## PE P-16:0_14:1

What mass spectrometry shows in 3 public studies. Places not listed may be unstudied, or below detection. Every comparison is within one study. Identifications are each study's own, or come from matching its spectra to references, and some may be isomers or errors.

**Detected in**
- MCF-7 cells (Homo sapiens) [1 study]
- A549 cells (Homo sapiens) [1 study]

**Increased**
- bone marrow-derived macrophages from male C57BL/6J mice | TLR2 ligand (48 h) vs untreated | quantified only in TLR2 (n=4)
- bone marrow-derived macrophages from male C57BL/6J mice | TLR7 ligand (48 h) vs untreated | quantified only in TLR7 (n=4)
- bone marrow-derived macrophages from male C57BL/6J mice | TLR9 ligand (48 h) vs untreated | quantified only in TLR9 (n=4)
- bone marrow-derived macrophages differentiated in culture from C57BL/6J mice | TLR2 ligand (48 h) vs untreated | quantified only in TLR2 48 h (n=4)
- bone marrow-derived macrophages differentiated in culture from C57BL/6J mice | TLR7 ligand (48 h) vs untreated | quantified only in TLR7 48 h (n=4)
- bone marrow-derived macrophages differentiated in culture from C57BL/6J mice | TLR9 ligand (48 h) vs untreated | quantified only in TLR9 48 h (n=4)
- bone marrow-derived macrophages from C57BL/6J mice | TLR2 ligand (48 h) vs untreated, wild type | quantified only in WT TLR2 (n=4)
- bone marrow-derived macrophages from C57BL/6J mice | TLR2 ligand (48 h) vs untreated, TRIF knockout | quantified only in TRIFKO TLR2 (n=4)